## LOC107962490 Ubiquitin-fold modifier 1, Gossypium hirsutum [A0A1U8PTA3]

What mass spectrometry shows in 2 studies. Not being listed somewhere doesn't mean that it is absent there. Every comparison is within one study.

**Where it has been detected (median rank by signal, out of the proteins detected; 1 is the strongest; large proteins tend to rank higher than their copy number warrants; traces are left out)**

• mature pollen  no. 900 of 4400 (1 study)
• pollen, binucleate microspore stage  no. 950 of 4500 (1 study)
• leaf  no. 890 of 3000 (1 study)
• pollen  no. 560 of 810 (1 study)